Rattus norvegicus Kinesin family member 4A (Kif4a)

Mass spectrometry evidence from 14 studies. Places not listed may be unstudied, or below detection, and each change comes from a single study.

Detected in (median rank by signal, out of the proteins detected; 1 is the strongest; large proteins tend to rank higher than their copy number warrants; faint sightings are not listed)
* Sertoli cells; rank 580 of 4400 (1 study)
* spermatocytes; rank 640 of 4300 (1 study)
* spermatids; rank 690 of 4200 (1 study)
* heart primordium; rank 950 of 7200 (1 study)
* primitive heart tube; rank 1100 of 7100 (1 study)
* astrocytes; rank 780 of 3700 (1 study)
* INS-1 cells; rank 1000 of 5000 (1 study)
* thymus; rank 900 of 3800 (1 study)
* R28 cells; rank 1400 of 4200 (1 study)
* INS-1E cells; rank 2500 of 10000 (1 study)
* PC12 cells; rank 2500 of 3900 (1 study)
* cultured neuronal cells; rank 3900 of 6300 (1 study)

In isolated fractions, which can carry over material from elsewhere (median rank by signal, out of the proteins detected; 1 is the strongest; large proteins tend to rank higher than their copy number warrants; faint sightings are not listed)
* INS-1E cells, membranes; rank 1500 of 9300 (1 study)
* L6 myoblasts, membranes; rank 1500 of 6200 (1 study)

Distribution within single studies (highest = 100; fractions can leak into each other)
* fractions of INS-1E cells: membranes 100, whole 50, cytoplasm 27, nucleus 26

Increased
* bile acid diet (1% w/w, 10 days) vs control diet, in colonic epithelial cells isolated from male Wistar Munich rats: 1.5-fold (n=5)

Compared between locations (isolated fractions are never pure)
* defect callus with scaffold vs contralateral bone, non-diabetic rats, 21 days, in femoral bone tissue of rats: 1.9-fold lower (n=4)
* defect callus with scaffold vs contralateral bone, diabetic rats, 21 days, in femoral bone tissue of rats: 2.3-fold lower (n=4)
* cytoplasm vs total lysate, in Rattus norvegicus INS-1E cells: 2.4-fold lower (n=3)
* membrane fraction vs total lysate, in Rattus norvegicus INS-1E cells: 1.6-fold higher (n=3)
* nucleus vs total lysate, in Rattus norvegicus INS-1E cells: 2-fold lower (n=3)

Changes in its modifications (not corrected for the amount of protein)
* S1002 phosphorylation (E9PSJ3): myocardial hypertrophy and fibrosis model vs control, in rat cardiac cells in an in vitro model of myocardial hypertrophy and fibrosis: 1.7-fold lower (n=3)
* S802 phosphorylation (E9PSJ3): DNP vs untreated, in differentiated rat L6 myotubes: 2-fold lower (n=4)